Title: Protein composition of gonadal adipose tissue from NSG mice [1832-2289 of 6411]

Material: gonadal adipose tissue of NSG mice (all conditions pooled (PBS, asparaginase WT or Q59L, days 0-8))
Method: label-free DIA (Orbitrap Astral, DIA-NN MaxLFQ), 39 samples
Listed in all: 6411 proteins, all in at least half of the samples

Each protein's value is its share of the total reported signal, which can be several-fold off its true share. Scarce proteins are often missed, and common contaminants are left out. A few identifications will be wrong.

Vac14 – Protein VAC14 homolog	65 ppm
Araf – Serine/threonine-protein kinase A-Raf	65 ppm
Cpt1a – Carnitine O-palmitoyltransferase 1, liver isoform	65 ppm
Golgb1 – Golgin B1	65 ppm
Ddx49 – Probable ATP-dependent RNA helicase DDX49	65 ppm
Ap1g1 – AP-1 complex subunit gamma-1	65 ppm
Lgmn – Legumain	65 ppm
Dcakd – Dephospho-CoA kinase domain-containing protein	65 ppm
Rasip1 – Ras-interacting protein 1	65 ppm
Acyp1 – Acylphosphatase-1	65 ppm
Man2a1 – Alpha-mannosidase 2	65 ppm
Dnm1l – Dynamin-1-like protein	65 ppm
Slc29a1 – Equilibrative nucleoside transporter 1	65 ppm
Mavs – Mitochondrial antiviral-signaling protein	65 ppm
Srsf4 – Serine/arginine-rich splicing factor 4	65 ppm
Ckap4 – Cytoskeleton-associated protein 4	64 ppm
Dtd1 – D-aminoacyl-tRNA deacylase 1	64 ppm
F12 – Coagulation factor XII	64 ppm
Dnajc16 – DnaJ homolog subfamily C member 16	64 ppm
Tfam – Transcription factor A, mitochondrial	64 ppm
Ica1 – Islet cell autoantigen 1	64 ppm
Atxn10 – Ataxin-10	64 ppm
Sgpl1 – Sphingosine-1-phosphate lyase 1	64 ppm
Fahd2a – Oxaloacetate tautomerase Fahd2a, mitochondrial	64 ppm
Amdhd2 – N-acetylglucosamine-6-phosphate deacetylase	64 ppm
Macroh2a2 – Core histone macro-H2A.2	64 ppm
Sco1 – Protein SCO1 homolog, mitochondrial	64 ppm
Epb41l1 – Band 4.1-like protein 1	64 ppm
Supt16h – FACT complex subunit SPT16	64 ppm
Bicd1 – Protein bicaudal D homolog 1	64 ppm
C2cd5 – C2 domain-containing protein 5	64 ppm
Nup98 – Nuclear pore complex protein Nup98-Nup96	64 ppm
Ctbp1 – C-terminal-binding protein 1	64 ppm
Cenpv – Centromere protein V	64 ppm
Sf3a1 – Splicing factor 3A subunit 1	64 ppm
FAM120A – Constitutive coactivator of PPAR-gamma-like protein 1	63 ppm
Mpi – Mannose-6-phosphate isomerase	63 ppm
Ccdc124 – Coiled-coil domain-containing protein 124	63 ppm
Naa15 – N-alpha-acetyltransferase 15, NatA auxiliary subunit	63 ppm
Osbpl11 – Oxysterol-binding protein-related protein 11	63 ppm
Adrm1 – Proteasomal ubiquitin receptor ADRM1	63 ppm
Pbdc1 – Protein PBDC1	63 ppm
Faf2 – FAS-associated factor 2	63 ppm
Thbd – Thrombomodulin	63 ppm
Rasa3 – Ras GTPase-activating protein 3	63 ppm
Ptges2 – Prostaglandin E synthase 2	63 ppm
Entpd2 – Ectonucleoside triphosphate diphosphohydrolase 2	63 ppm
Smarcc2 – SWI/SNF complex subunit SMARCC2	63 ppm
Bag6 – Large proline-rich protein BAG6	63 ppm
Cd151 – CD151 antigen	63 ppm
Mia2 – Melanoma inhibitory activity protein 2	63 ppm
Map2k4 – Dual specificity mitogen-activated protein kinase kinase 4	63 ppm
Dysf – Dysferlin	63 ppm
Lama5 – Laminin subunit alpha-5	63 ppm
Rap1a – Ras-related protein Rap-1A	63 ppm
Dhx15 – ATP-dependent RNA helicase DHX15	63 ppm
Hook3 – Protein Hook homolog 3	63 ppm
Dnajb2 – DnaJ homolog subfamily B member 2	63 ppm
Cse1l – Exportin-2	63 ppm
Rbm14 – RNA-binding protein 14	62 ppm
Cad – Multifunctional protein CAD	62 ppm
Sorbs3 – Vinexin	62 ppm
Abhd16a – Phosphatidylserine lipase ABHD16A	62 ppm
Prpf8 – Pre-mRNA-processing-splicing factor 8	62 ppm
Fads3 – Fatty acid desaturase 3	62 ppm
Bche – Cholinesterase	62 ppm
Swap70 – Switch-associated protein 70	62 ppm
Eipr1 – EARP and GARP complex-interacting protein 1	62 ppm
Psme2 – Proteasome activator complex subunit 2	62 ppm
Ilf3 – Interleukin enhancer-binding factor 3	62 ppm
Triobp – TRIO and F-actin-binding protein	62 ppm
Armc10 – Armadillo repeat-containing protein 10	62 ppm
Mcee – Methylmalonyl-CoA epimerase, mitochondrial	62 ppm
Bola2 – BolA-like protein 2	62 ppm
Prorsd1 – Prolyl-tRNA synthetase associated domain-containing protein 1	62 ppm
Memo1 – Protein MEMO1	62 ppm
Wnk1 – Serine/threonine-protein kinase WNK1	62 ppm
Psmb9 – Proteasome subunit beta type-9	62 ppm
Tm9sf2 – Transmembrane 9 superfamily member 2	62 ppm
Got1 – Aspartate aminotransferase, cytoplasmic	62 ppm
Tor1aip1 – Torsin-1A-interacting protein 1	62 ppm
Psmf1 – Proteasome inhibitor PI31 subunit	62 ppm
Flot1 – Flotillin-1	62 ppm
Ppp1r12c – Protein phosphatase 1 regulatory subunit 12C	62 ppm
Wipi2 – WD repeat domain phosphoinositide-interacting protein 2	62 ppm
Hnrnpab – Heterogeneous nuclear ribonucleoprotein A/B	62 ppm
Hkdc1 – Hexokinase HKDC1	62 ppm
Atad1 – Outer mitochondrial transmembrane helix translocase	62 ppm
Nck1 – SH2/SH3 adapter protein Nck1	62 ppm
Fnta – Protein farnesyltransferase/geranylgeranyltransferase type-1 subunit alpha	62 ppm
Tsg101 – Tumor susceptibility gene 101 protein	62 ppm
Atp6v0a1 – V-type proton ATPase 116 kDa subunit a 1	61 ppm
Vti1b – Vesicle transport through interaction with t-SNAREs homolog 1B	61 ppm
Usp9x – Ubiquitin carboxyl-terminal hydrolase 9X	61 ppm
Arfip1 – Arfaptin-1	61 ppm
Ufd1 – Ubiquitin recognition factor in ER-associated degradation protein 1	61 ppm
Aspscr1 – Tether containing UBX domain for GLUT4	61 ppm
Rpl18a – Large ribosomal subunit protein eL20	61 ppm
Esam – Endothelial cell-selective adhesion molecule	61 ppm
Pcdh1 – Protocadherin 1	61 ppm
Ndufs5 – NADH dehydrogenase [ubiquinone] iron-sulfur protein 5	61 ppm
Ccdc22 – Coiled-coil domain-containing protein 22	61 ppm
Prps1 – Ribose-phosphate pyrophosphokinase 1	61 ppm
Ufl1 – E3 UFM1-protein ligase 1	61 ppm
Macf1 – Microtubule-actin cross-linking factor 1, isoforms 1/2/3/4	61 ppm
Bnip1 – Vesicle transport protein SEC20	61 ppm
C9 – Complement component C9	61 ppm
Nmi – N-myc-interactor	61 ppm
Cobll1 – Cordon-bleu protein-like 1	61 ppm
Hyi – Putative hydroxypyruvate isomerase	60 ppm
Cdc42bpa – Serine/threonine-protein kinase MRCK alpha	60 ppm
Spcs3 – Signal peptidase complex subunit 3	60 ppm
Acy1 – Aminoacylase-1	60 ppm
Gss – Glutathione synthetase	60 ppm
Luc7l2 – Putative RNA-binding protein Luc7-like 2	60 ppm
Galnt2 – Polypeptide N-acetylgalactosaminyltransferase 2	60 ppm
Nlrx1 – NLR family member X1	60 ppm
Ndufaf2 – NADH dehydrogenase [ubiquinone] 1 alpha subcomplex assembly factor 2	60 ppm
Rab4b – Ras-related protein Rab-4B	60 ppm
Arrb1 – Beta-arrestin-1	60 ppm
Parp1 – Poly [ADP-ribose] polymerase 1	60 ppm
Pnpla8 – Calcium-independent phospholipase A2-gamma	60 ppm
Cdc37 – Hsp90 co-chaperone Cdc37	60 ppm
Pdk1 – [Pyruvate dehydrogenase (acetyl-transferring)] kinase isozyme 1, mitochondrial	60 ppm
Rdh11 – Retinol dehydrogenase 11	60 ppm
Cutc – Copper homeostasis protein cutC homolog	60 ppm
Cyrib – CYFIP-related Rac1 interactor B	60 ppm
Mbl1 – Mannose-binding protein A	60 ppm
Tenm4 – Teneurin-4	60 ppm
C8a – Complement component C8 alpha chain	60 ppm
Bax – Apoptosis regulator BAX	60 ppm
Uchl5 – Ubiquitin carboxyl-terminal hydrolase isozyme L5	60 ppm
Gbp9 – Guanylate-binding protein 9	60 ppm
Ctsa – Lysosomal protective protein	60 ppm
Clip1 – CAP-Gly domain-containing linker protein 1	60 ppm
Actl6a – Actin-like protein 6A	60 ppm
Abi1 – Abl interactor 1	60 ppm
Lmf1 – Lipase maturation factor 1	60 ppm
Galk2 – N-acetylgalactosamine kinase	59 ppm
Lnpep – Leucyl-cystinyl aminopeptidase	59 ppm
Aplp2 – Amyloid beta precursor like protein 2	59 ppm
Trappc1 – Trafficking protein particle complex subunit 1	59 ppm
Shmt2 – Serine hydroxymethyltransferase, mitochondrial	59 ppm
Tcea1 – Transcription elongation factor A protein 1	59 ppm
Tapbp – Tapasin	59 ppm
Itm2b – Integral membrane protein 2B	59 ppm
Tgfbi – Transforming growth factor-beta-induced protein ig-h3	59 ppm
Acbd3 – Golgi resident protein GCP60	59 ppm
Sugt1 – Protein SGT1 homolog	59 ppm
Tmem33 – Transmembrane protein 33	58 ppm
Orm2 – Alpha-1-acid glycoprotein 2	58 ppm
Snf8 – Vacuolar-sorting protein SNF8	58 ppm
Ctps2 – CTP synthase 2	58 ppm
Cspg4 – Chondroitin sulfate proteoglycan 4	58 ppm
Acss2 – Acetyl-coenzyme A synthetase, cytoplasmic	58 ppm
Ube2r2 – Ubiquitin-conjugating enzyme E2 R2	58 ppm
Itga1 – Integrin alpha-1	58 ppm
Pcyt1a – Choline-phosphate cytidylyltransferase A	58 ppm
Ppil1 – Peptidyl-prolyl cis-trans isomerase-like 1	58 ppm
Ube2i – SUMO-conjugating enzyme UBC9	58 ppm
Tex264 – Testis-expressed protein 264 homolog	58 ppm
Osbpl9 – Oxysterol-binding protein-related protein 9	58 ppm
Mogs – Mannosyl-oligosaccharide glucosidase	58 ppm
Rps27 – Small ribosomal subunit protein eS27	58 ppm
Mia3 – Transport and Golgi organization protein 1 homolog	58 ppm
Stmn1 – Stathmin	58 ppm
Csnk2a2 – Casein kinase II subunit alpha'	58 ppm
Fbln1 – Fibulin-1	58 ppm
Erc1 – ELKS/Rab6-interacting/CAST family member 1	58 ppm
Wdr7 – WD repeat-containing protein 7	58 ppm
Acp2 – Lysosomal acid phosphatase	58 ppm
Htt – Huntingtin	58 ppm
C1qa – Complement C1q subcomponent subunit A	58 ppm
Aimp2 – Aminoacyl tRNA synthase complex-interacting multifunctional protein 2	58 ppm
Gamt – Guanidinoacetate N-methyltransferase	58 ppm
Manf – Mesencephalic astrocyte-derived neurotrophic factor	58 ppm
Fdps – Farnesyl pyrophosphate synthase	58 ppm
Cox7a2l – Cytochrome c oxidase subunit 7A2-like, mitochondrial	58 ppm
Coq7 – NADPH-dependent 3-demethoxyubiquinone 3-hydroxylase, mitochondrial	58 ppm
Arhgef1 – Rho guanine nucleotide exchange factor 1	57 ppm
Ago1 – Protein argonaute-1	57 ppm
Ppic – Peptidyl-prolyl cis-trans isomerase C	57 ppm
Prkar1a – cAMP-dependent protein kinase type I-alpha regulatory subunit	57 ppm
Sp100 – Nuclear autoantigen Sp-100	57 ppm
Rock2 – Rho-associated protein kinase 2	57 ppm
Adam10 – Disintegrin and metalloproteinase domain-containing protein 10	57 ppm
Lman1 – Protein ERGIC-53	57 ppm
Tns2 – Tensin-2	57 ppm
Kpna4 – Importin subunit alpha-3	57 ppm
Srsf10 – Serine/arginine-rich splicing factor 10	57 ppm
Hgs – Hepatocyte growth factor-regulated tyrosine kinase substrate	57 ppm
Sf3a3 – Splicing factor 3A subunit 3	57 ppm
Uba2 – SUMO-activating enzyme subunit 2	57 ppm
Clpx – ATP-dependent clpX-like chaperone, mitochondrial	57 ppm
Rbm8a – RNA-binding protein 8A	57 ppm
Larp1 – La-related protein 1	57 ppm
Eif1ax – Eukaryotic translation initiation factor 1A, X-chromosomal	57 ppm
Nudt4 – Diphosphoinositol polyphosphate phosphohydrolase 2	56 ppm
Fubp3 – Far upstream element (FUSE) binding protein 3	56 ppm
Ndufa2 – NADH dehydrogenase [ubiquinone] 1 alpha subcomplex subunit 2	56 ppm
Ipo7 – Importin-7	56 ppm
Ghitm – Growth hormone-inducible transmembrane protein	56 ppm
Coro7 – Coronin-7	56 ppm
Dhtkd1 – 2-oxoadipate dehydrogenase complex component E1	56 ppm
Nucb2 – Nucleobindin-2	56 ppm
Ado – 2-aminoethanethiol dioxygenase	56 ppm
Vcpip1 – Deubiquitinating protein VCPIP1	56 ppm
Poglut3 – Protein O-glucosyltransferase 3	56 ppm
Eif2a – Eukaryotic translation initiation factor 2A	56 ppm
Ago2 – Protein argonaute-2	56 ppm
Ap3m1 – AP-3 complex subunit mu-1	56 ppm
Tsc22d1 – TSC22 domain family protein 1	56 ppm
Slc33a1 – Acetyl-coenzyme A transporter 1	56 ppm
Rab13 – Ras-related protein Rab-13	56 ppm
Ociad1 – OCIA domain-containing protein 1	56 ppm
Ptges – Prostaglandin E synthase	56 ppm
Pir – Pirin	56 ppm
Bag5 – BAG family molecular chaperone regulator 5	56 ppm
Unc119b – Protein unc-119 homolog B	56 ppm
Rwdd1 – RWD domain-containing protein 1	56 ppm
Rtn3 – Reticulon-3	56 ppm
Tkfc – Triokinase/FMN cyclase	56 ppm
Papss2 – Bifunctional 3'-phosphoadenosine 5'-phosphosulfate synthase 2	56 ppm
Pak3 – Serine/threonine-protein kinase PAK 3	56 ppm
Gng12 – Guanine nucleotide-binding protein G(I)/G(S)/G(O) subunit gamma-12	55 ppm
Aarsd1 – Alanyl-tRNA editing protein Aarsd1	55 ppm
Matr3 – Matrin-3	55 ppm
Fcgr2 – Low affinity immunoglobulin gamma Fc region receptor II	55 ppm
Alcam – CD166 antigen	55 ppm
Hars2 – Histidine--tRNA ligase, mitochondrial	55 ppm
Ddi2 – Protein DDI1 homolog 2	55 ppm
Tsnax – Translin-associated protein X	55 ppm
Cul5 – Cullin-5	55 ppm
Nmt2 – Glycylpeptide N-tetradecanoyltransferase 2	55 ppm
Ppp3r1 – Calcineurin subunit B type 1	55 ppm
Stam2 – Signal transducing adapter molecule 2	55 ppm
Uba5 – Ubiquitin-like modifier-activating enzyme 5	55 ppm
Mmgt1 – ER membrane protein complex subunit 5	55 ppm
Entpd1 – Ectonucleoside triphosphate diphosphohydrolase 1	55 ppm
Tacc1 – Transforming acidic coiled-coil-containing protein 1	55 ppm
Pigs – GPI-anchor transamidase component PIGS	55 ppm
Exoc7 – Exocyst complex component 7	55 ppm
Spag9 – C-Jun-amino-terminal kinase-interacting protein 4	55 ppm
Abi3bp – ABI family member 3 binding protein	55 ppm
Gyg1 – Glycogenin-1	55 ppm
Cnpy4 – Protein canopy homolog 4	55 ppm
Stk10 – Serine/threonine-protein kinase 10	55 ppm
Arsb – Arylsulfatase B	55 ppm
Arl8a – ADP-ribosylation factor-like protein 8A	55 ppm
Arpc1a – Actin-related protein 2/3 complex subunit 1A	54 ppm
Eps15l1 – Epidermal growth factor receptor substrate 15-like 1	54 ppm
Cd34 – Hematopoietic progenitor cell antigen CD34	54 ppm
Gatd1 – Glutamine amidotransferase-like class 1 domain-containing protein 1	54 ppm
Tbl2 – Transducin beta-like protein 2	54 ppm
Tmem126a – Transmembrane protein 126A	54 ppm
Hpcal1 – Hippocalcin-like protein 1	54 ppm
Ccdc93 – Coiled-coil domain-containing protein 93	54 ppm
Mars1 – Methionine--tRNA ligase, cytoplasmic	54 ppm
Igbp1 – Immunoglobulin-binding protein 1	54 ppm
Pcyt2 – Ethanolamine-phosphate cytidylyltransferase	54 ppm
Hdhd5 – Haloacid dehalogenase-like hydrolase domain-containing 5	54 ppm
S100a9 – Protein S100-A9	54 ppm
Ndrg2 – Protein NDRG2	54 ppm
Gripap1 – GRIP1-associated protein 1	54 ppm
Mob1b/Mob1a – MOB kinase activator 1B	54 ppm
Dmtn – Dematin	54 ppm
Drg2 – Developmentally-regulated GTP-binding protein 2	54 ppm
Tmed7 – Transmembrane emp24 domain-containing protein 7	54 ppm
Cul2 – Cullin-2	54 ppm
Xrcc6 – X-ray repair cross-complementing protein 6	54 ppm
Pih1d1 – PIH1 domain-containing protein 1	54 ppm
Akap1 – A-kinase anchor protein 1, mitochondrial	54 ppm
Ist1 – IST1 homolog	54 ppm
Pip4k2a – Phosphatidylinositol 5-phosphate 4-kinase type-2 alpha	54 ppm
Bles03 – UPF0696 protein C11orf68 homolog	54 ppm
Idi1 – Isopentenyl-diphosphate Delta-isomerase 1	53 ppm
Snx12 – Sorting nexin-12	53 ppm
Rap2c – Ras-related protein Rap-2c	53 ppm
Wdr77 – Methylosome protein WDR77	53 ppm
Coa7 – Cytochrome c oxidase assembly factor 7	53 ppm
Prkag1 – 5'-AMP-activated protein kinase subunit gamma-1	53 ppm
Cryzl1 – Quinone oxidoreductase-like protein 1	53 ppm
Hdac6 – Protein deacetylase HDAC6	53 ppm
Agfg1 – Arf-GAP domain and FG repeat-containing protein 1	53 ppm
Neb – Nebulin	53 ppm
Snap29 – Synaptosomal-associated protein 29	53 ppm
Setd3 – Actin-histidine N-methyltransferase	53 ppm
Cth – Cystathionine gamma-lyase	53 ppm
Btnl9 – Butyrophilin-like protein 9	53 ppm
Rab34 – Ras-related protein Rab-34	53 ppm
Psph – Phosphoserine phosphatase	53 ppm
Rgs10 – Regulator of G-protein signaling 10	53 ppm
Cars1 – Cysteine--tRNA ligase, cytoplasmic	53 ppm
Uaca – Uveal autoantigen with coiled-coil domains and ankyrin repeats	53 ppm
Thtpa – Thiamine-triphosphatase	53 ppm
Htatsf1 – 17S U2 SnRNP complex component HTATSF1	53 ppm
Capg – Macrophage-capping protein	53 ppm
Frem2 – FRAS1-related extracellular matrix protein 2	53 ppm
Vwa1 – von Willebrand factor A domain-containing protein 1	53 ppm
Prkcb – Protein kinase C beta type	53 ppm
Septin10 – Septin-10	53 ppm
Ncstn – Nicastrin	53 ppm
Atp6v1d – V-type proton ATPase subunit D	53 ppm
Cpb2 – Carboxypeptidase B2	53 ppm
Mix23 – Protein MIX23	53 ppm
Enpp4 – Bis(5'-adenosyl)-triphosphatase enpp4	52 ppm
Lima1 – LIM domain and actin-binding protein 1	52 ppm
Prrc2a – Protein PRRC2A	52 ppm
Stk3 – Serine/threonine-protein kinase 3	52 ppm
Naalad2 – N-acetylated-alpha-linked acidic dipeptidase 2	52 ppm
Usp15 – Ubiquitin carboxyl-terminal hydrolase 15	52 ppm
Pdlim3 – PDZ and LIM domain protein 3	52 ppm
Adprh – ADP-ribosylhydrolase ARH1	52 ppm
Lcmt1 – Leucine carboxyl methyltransferase 1	52 ppm
Sirt2 – NAD-dependent protein deacetylase sirtuin-2	52 ppm
Cd200 – OX-2 membrane glycoprotein	52 ppm
Hcfc1 – Host cell factor 1	52 ppm
Top1 – DNA topoisomerase 1	52 ppm
Ube2h – Ubiquitin-conjugating enzyme E2 H	52 ppm
Ctps1 – CTP synthase 1	52 ppm
Ap2s1 – AP-2 complex subunit sigma	52 ppm
Son – Protein SON	52 ppm
Cidec – Lipid transferase CIDEC	52 ppm
Cd1d1 – Antigen-presenting glycoprotein CD1d1	52 ppm
C4bpa – C4b-binding protein	52 ppm
Gfer – FAD-linked sulfhydryl oxidase ALR	52 ppm
Nudt3 – Diphosphoinositol polyphosphate phosphohydrolase 1	52 ppm
Myorg – Myogenesis-regulating glycosidase	51 ppm
Pgm3 – Phosphoacetylglucosamine mutase	51 ppm
Hexa – Beta-hexosaminidase subunit alpha	51 ppm
Phldb1 – Pleckstrin homology-like domain family B member 1	51 ppm
Ppfibp1 – Liprin-beta-1	51 ppm
Gng11 – Guanine nucleotide-binding protein G(I)/G(S)/G(O) subunit gamma-11	51 ppm
Diaph1 – Protein diaphanous homolog 1	51 ppm
Eif3m – Eukaryotic translation initiation factor 3 subunit M	51 ppm
Rbm25 – RNA-binding protein 25	51 ppm
Q9D7E4 – UPF0449 protein C19orf25 homolog	51 ppm
Rock1 – Rho-associated protein kinase 1	51 ppm
Prrc1 – Protein PRRC1	51 ppm
Fggy – FGGY carbohydrate kinase domain-containing protein	51 ppm
Nudt9 – ADP-ribose pyrophosphatase, mitochondrial	51 ppm
Cab39l – Calcium-binding protein 39-like	51 ppm
Mtmr1 – Phosphatidylinositol-3-phosphate phosphatase MTMR1	51 ppm
Ahsp – Alpha-hemoglobin-stabilizing protein	51 ppm
Serpina10 – Protein Z-dependent protease inhibitor	51 ppm
Glg1 – Golgi apparatus protein 1	51 ppm
Commd3 – COMM domain-containing protein 3	51 ppm
Gcc2 – GRIP and coiled-coil domain-containing protein 2	51 ppm
Mri1 – Methylthioribose-1-phosphate isomerase	51 ppm
Psmg3 – Proteasome assembly chaperone 3	51 ppm
Ate1 – Arginyl-tRNA--protein transferase 1	51 ppm
Clpb – Mitochondrial disaggregase	51 ppm
Mrpl21 – Large ribosomal subunit protein bL21m	50 ppm
Tmx1 – Thioredoxin-related transmembrane protein 1	50 ppm
Itsn1 – Intersectin-1	50 ppm
Eepd1 – Endonuclease/exonuclease/phosphatase family domain-containing protein 1	50 ppm
Yap1 – Transcriptional coactivator YAP1	50 ppm
Endog – Endonuclease G, mitochondrial	50 ppm
Tom1 – Target of Myb1 membrane trafficking protein	50 ppm
Bccip – BRCA2 and CDKN1A-interacting protein	50 ppm
Timm10 – Mitochondrial import inner membrane translocase subunit Tim10	50 ppm
Pik3r1 – Phosphatidylinositol 3-kinase regulatory subunit alpha	50 ppm
Gak – Cyclin-G-associated kinase	50 ppm
Bst2 – Bone marrow stromal antigen 2	50 ppm
Col12a1 – Collagen alpha-1(XII) chain	50 ppm
Me2 – NAD-dependent malic enzyme, mitochondrial	50 ppm
Arhgap17 – Rho GTPase-activating protein 17	50 ppm
Snx4 – Sorting nexin-4	50 ppm
Rab8a – Ras-related protein Rab-8A	50 ppm
Stx4 – Syntaxin-4	50 ppm
C8g – Complement component C8 gamma chain	50 ppm
Ap1s1 – AP-1 complex subunit sigma-1A	50 ppm
Pspc1 – Paraspeckle component 1	50 ppm
Casp6 – Caspase-6	50 ppm
Pcbd2 – Pterin-4-alpha-carbinolamine dehydratase 2	50 ppm
Naglu – Alpha-N-acetylglucosaminidase	50 ppm
Acsm3 – Acyl-coenzyme A synthetase ACSM3, mitochondrial	50 ppm
Decr2 – Peroxisomal 2,4-dienoyl-CoA reductase [(3E)-enoyl-CoA-producing]	50 ppm
Hint3 – Adenosine 5'-monophosphoramidase HINT3	49 ppm
Arfgap2 – ADP-ribosylation factor GTPase-activating protein 2	49 ppm
Rps11 – Small ribosomal subunit protein uS17	49 ppm
Fth1 – Ferritin heavy chain	49 ppm
Sf3b1 – Splicing factor 3B subunit 1	49 ppm
Srp68 – Signal recognition particle subunit SRP68	49 ppm
Smc1a – Structural maintenance of chromosomes protein 1A	49 ppm
Sh3kbp1 – SH3 domain-containing kinase-binding protein 1	49 ppm
Timm21 – Mitochondrial import inner membrane translocase subunit Tim21	49 ppm
Map1a – Microtubule-associated protein 1A	49 ppm
Sec23ip – SEC23-interacting protein	49 ppm
Tcaf2 – TRPM8 channel-associated factor 2	49 ppm
Dbn1 – Drebrin	49 ppm
Tmem11 – Transmembrane protein 11, mitochondrial	49 ppm
Scamp3 – Secretory carrier-associated membrane protein 3	49 ppm
Oxsm – 3-oxoacyl-[acyl-carrier-protein] synthase, mitochondrial	49 ppm
Pltp – Phospholipid transfer protein	49 ppm
Podn – Podocan	49 ppm
Chordc1 – Cysteine and histidine-rich domain-containing protein 1	49 ppm
Bnip3l – BCL2/adenovirus E1B 19 kDa protein-interacting protein 3-like	49 ppm
Thy1 – Thy-1 membrane glycoprotein	49 ppm
Scly – Selenocysteine lyase	49 ppm
Srp72 – Signal recognition particle subunit SRP72	49 ppm
Scrn3 – Secernin-3	49 ppm
Uap1l1 – UDP-N-acetylhexosamine pyrophosphorylase-like protein 1	49 ppm
Msln – Mesothelin	49 ppm
Sec63 – Translocation protein SEC63 homolog	49 ppm
Hal – Histidine ammonia-lyase	49 ppm
Scarb1 – Scavenger receptor class B member 1	49 ppm
Stxbp2 – Syntaxin-binding protein 2	48 ppm
Prpsap1 – Phosphoribosyl pyrophosphate synthase-associated protein 1	48 ppm
Fyn – Tyrosine-protein kinase Fyn	48 ppm
Ptbp3 – Polypyrimidine tract-binding protein 3	48 ppm
Bnip3 – BCL2/adenovirus E1B 19 kDa protein-interacting protein 3	48 ppm
Lss – Lanosterol synthase	48 ppm
Hmox1 – Heme oxygenase 1	48 ppm
Tax1bp3 – Tax1-binding protein 3	48 ppm
Golga2 – Golgin subfamily A member 2	48 ppm
Txn2 – Thioredoxin, mitochondrial	48 ppm
Inpp5a – Inositol polyphosphate-5-phosphatase A	48 ppm
Snrpa – U1 small nuclear ribonucleoprotein A	48 ppm
Tial1 – Nucleolysin TIAR	48 ppm
Ranbp2 – E3 SUMO-protein ligase RanBP2	48 ppm
Septin4 – Septin-4	48 ppm
Golga3 – Golgin subfamily A member 3	48 ppm
Pdk2 – [Pyruvate dehydrogenase (acetyl-transferring)] kinase isozyme 2, mitochondrial	48 ppm
Twf2 – Twinfilin-2	48 ppm
Glyr1 – Cytokine-like nuclear factor N-PAC	48 ppm
Hs1bp3 – HCLS1-binding protein 3	48 ppm
Snx18 – Sorting nexin-18	48 ppm
Ubxn7 – UBX domain-containing protein 7	48 ppm
Cyp4v2 – Cytochrome P450 4V2	48 ppm
Dnajb1 – DnaJ homolog subfamily B member 1	48 ppm
Coq6 – Ubiquinone biosynthesis monooxygenase COQ6, mitochondrial	48 ppm
Cyp20a1 – Cytochrome P450 20A1	48 ppm
Fntb – Protein farnesyltransferase subunit beta	48 ppm
Cmas – N-acylneuraminate cytidylyltransferase	48 ppm
Pik3cb – Phosphatidylinositol 4,5-bisphosphate 3-kinase catalytic subunit beta isoform	48 ppm
Ufc1 – Ubiquitin-fold modifier-conjugating enzyme 1	48 ppm
Hip1 – Huntingtin-interacting protein 1	48 ppm
Osbp – Oxysterol-binding protein 1	48 ppm
Mrpl15 – Large ribosomal subunit protein uL15m	47 ppm
Col5a1 – Collagen alpha-1(V) chain	47 ppm
Gpm6a – Neuronal membrane glycoprotein M6-a	47 ppm
Kif1c – Kinesin-like protein KIF1C	47 ppm
Acsf3 – Malonate--CoA ligase ACSF3, mitochondrial	47 ppm
C6 – Complement component C6	47 ppm
Ablim3 – Actin-binding LIM protein 3	47 ppm
Pdcd10 – Programmed cell death protein 10	47 ppm
Myadm – Myeloid-associated differentiation marker	47 ppm
Colgalt1 – Procollagen galactosyltransferase 1	47 ppm
Ndrg3 – Protein NDRG3	47 ppm
Ppp1cc – Serine/threonine-protein phosphatase PP1-gamma catalytic subunit	47 ppm
Septin2 – Septin-2	47 ppm
Sdf2 – Stromal cell-derived factor 2	47 ppm
Zbtb8os – Protein archease	47 ppm
Cops8 – COP9 signalosome complex subunit 8	47 ppm
Sec24b – SEC24 homolog B, COPII coat complex component	47 ppm
Lbr – Delta(14)-sterol reductase LBR	47 ppm
Srrt – Serrate RNA effector molecule homolog	47 ppm